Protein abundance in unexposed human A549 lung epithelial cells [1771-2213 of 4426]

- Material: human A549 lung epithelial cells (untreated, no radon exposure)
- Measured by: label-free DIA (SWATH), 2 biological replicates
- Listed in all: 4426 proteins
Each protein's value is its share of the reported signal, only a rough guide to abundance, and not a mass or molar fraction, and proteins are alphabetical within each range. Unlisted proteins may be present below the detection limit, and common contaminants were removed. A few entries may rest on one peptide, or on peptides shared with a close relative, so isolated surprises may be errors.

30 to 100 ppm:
- AATF
- ABCC4
- ABHD10
- ABHD14B
- ABTB3
- ACBD5
- ACIN1
- ACOT8
- ACSF2
- ACSL1
- ADISSP
- ADRM1
- AGPAT5
- AHCTF1
- AKAP8
- ALG1
- AMIGO2
- ANXA13
- AP1B1
- AP1G1
- AP3B1
- APOO
- AQR
- ARHGEF7
- ARL6IP1
- ATAD1
- ATP13A1
- ATP5F1E/ATP5F1EP2
- ATP5PF
- ATP6V0A1
- ATP6V1F
- AUP1
- B3GAT3
- B4GALT1
- BAG2
- BCAP31
- BCCIP
- BCKDHA
- BCKDHB
- BCS1L
- BLOC1S2
- BPNT1
- BYSL
- C11orf54
- C11orf98
- CAPN5
- CASP8
- CBR3
- CBX8
- CCDC22
- CCDC6
- CCS
- CD109
- CD2AP
- CD59
- CDC42EP4
- CDC5L
- CDK5
- CEBPZ
- CEMIP2
- CES1P1
- CFAP20
- CHERP
- CHMP1B
- CHMP4A
- CHORDC1
- CHP1
- CHRAC1
- CLCN7
- CLEC4G
- CLGN
- CLPP
- CNIH4
- CNOT1
- CNOT7
- COASY
- COG1
- COMMD9
- COPG2
- COPS8
- COX20
- COX6A1
- COX7A2L
- CRNKL1
- CTPS2
- CTSA
- CXorf38
- CYB5R1
- CYBC1
- CYRIA
- CZIB
- DAD1
- DAZAP1
- DBNL
- DCTD
- DCTN1
- DDAH1
- DDAH2
- DDX28
- DDX41
- DDX56
- DERA
- DHCR7
- DHRS4/DHRS4L1
- DHX30
- DIMT1
- DNAJC7
- DNAJC9
- DNHD1
- DPP7
- DTD1
- DUSP3
- ECHDC1
- EFL1
- EGFR
- EHD4/EHD3
- EIF2B5
- EIF4E
- ELAC2
- EMD
- ENOPH1
- EPB41L2
- ERBIN
- EWSR1
- EXOC7
- EXOSC10
- EXOSC5
- FAH
- FAHD2A/FAHD2B
- FAM136A
- FAM3C
- FECH
- FKBP8
- FLNC
- FTH1
- G6PC3
- GALE
- GALM
- GAPVD1
- GATD3
- GFUS
- GGCX
- GIT2/GIT1
- GNAI2/GNAI1
- GNAI3
- GNAQ
- GOLGA2
- GOSR1
- GPX8
- GSDME
- GSN
- HARS2
- HAT1
- HDDC2
- HDHD3
- HNRNPLL
- HSP90AA4P
- HSPA14
- IAH1
- IDE
- IDH3G
- IFI35
- IGFBP4
- IK
- IMP4
- ISCA2
- ISYNA1
- ITPA
- KPNA7
- KRI1
- LAPTM4A
- LAS1L
- LBR
- LCLAT1
- LEMD2
- LGALS3BP
- LIN7C
- LLGL2
- LMO7
- LSM14A
- LSM7
- LUC7L
- LUC7L3
- LYN/HCK
- LYRM4
- MAGED2
- MAP3K20
- MAPK1
- MCU
- MEAK7
- MELTF
- METAP2
- MGLL
- MGST3
- MID1
- MINPP1
- MRC2
- MRM3
- MRPL1
- MRPL16
- MRPL2
- MRPL28
- MRPL3
- MRPL47
- MRPL57
- MRPS10
- MRPS21
- MRPS24
- MRPS25
- MRPS26
- MRPS31
- MRPS6
- MRPS9
- MT-ATP6
- MT-ND1
- MTA2
- MYH10/MYH14
- MYO18A
- NAA50
- NCOA5
- NCSTN
- NDUFA6
- NDUFA9
- NDUFAF3
- NDUFS7
- NECTIN2
- NEDD8
- NEK9
- NEU1
- NFIC
- NFS1
- NHP2
- NLE1
- NLRP2
- NME3
- NME4
- NOC2L
- NOC3L
- NOL11
- NOL9
- NOP16
- NPC2
- NRCAM
- NRP2
- NT5C
- NT5C2
- NUDCD1
- NUP133
- NUP160
- NUP205
- NUP43
- NUP54
- OPA3
- OS9
- OSBP
- PABPC4
- PAIP1
- PAK2
- PAK4
- PALS2
- PARP4
- PBLD
- PBXIP1
- PDAP1
- PDF
- PDXDC1
- PDZD8
- PFKL
- PHPT1
- PICALM
- PIGK
- PIH1D1
- PKP3
- PLOD3
- PLRG1
- PLXND1
- PMPCA
- POLR1D
- POLR2A
- POLR2B
- POLR2C
- POLR2H
- POLR2L
- POP1
- PPIE
- PPM1B
- PPP1CA
- PPP1R12A
- PPP3CB/PPP3CC/PPP3CA
- PPP5C
- PREP
- PRMT3
- PRNP
- PRPSAP2
- PRTFDC1
- PSIP1
- PSMB7
- PSMF1
- PTDSS1
- PTMS
- PTPN1
- PTPN11
- PTPN12
- PTPRA
- PTPRF
- PUDP
- PWP2
- PYCR3
- QPCTL
- RAB18
- RAB27B
- RAB35
- RAB5B
- RAD21
- RAVER1
- RBM12
- RBM17
- RBM25
- RBM34
- RBM4B/RBM4
- RDH10
- RDH14
- RPA2
- RPAP3
- RPUSD3
- RRP1B
- RRP9
- RTN3
- SACM1L
- SART3
- SBNO2/SBNO1
- SCAMP4
- SCLY
- SCRN1
- SCRN2
- SDF2L1
- SEC16A
- SEC24B
- SEPTIN8
- SERPINE2
- SF3A1
- SF3B6
- SGPL1
- SGTA
- SH3BGRL
- SH3KBP1
- SHTN1
- SLC12A9
- SLC23A2
- SLC25A10
- SLC25A11
- SLC27A4
- SLC30A7
- SLC35B2
- SLC35F6
- SLC39A14
- SLTM
- SMARCA5/SMARCA1
- SMC3
- SMC4
- SMNDC1
- SNAP23
- SNRNP40
- SNX3
- SNX6
- SORD
- SPAG9/MAPK8IP3
- SPATA1
- SPECC1
- SPNS1
- SPPL2A
- SRSF5
- STAT3
- STEAP2
- STUB1
- STXBP2
- STXBP3
- SULT1A3/SULT1A4
- SUMF2
- SUPT6H
- SURF6
- SYMPK
- TACC1/TACC2
- TASOR
- TBC1D17
- TBL2
- TBRG4
- TCERG1
- TES
- TEX10
- TFB2M
- TFCP2/UBP1
- THOC6
- THOC7
- THUMPD1
- THUMPD3
- TIPRL
- TM9SF4
- TMEM106B
- TMEM11
- TMEM160
- TMEM256
- TMT1B
- TOMM20
- TOMM34
- TOR3A
- TPBG
- TPD52
- TPM3
- TPRKB
- TRIM47
- TRMT10C
- TRMT6
- U2AF1
- UBA3
- UBAP2L
- UCHL3
- UFC1
- UFL1
- UPF1
- UQCRQ
- URB1
- USP10
- USP3
- UTP14A
- UTP20
- VKORC1L1
- VMA21
- VPS4B
- WASHC4
- WDR12
- WDR3
- WDR5
- WDR74
- WDR82
- XPNPEP1
- XPO5
- XPOT
- YAP1
- YIF1B
- YIPF3
- ZFPL1
- ZFR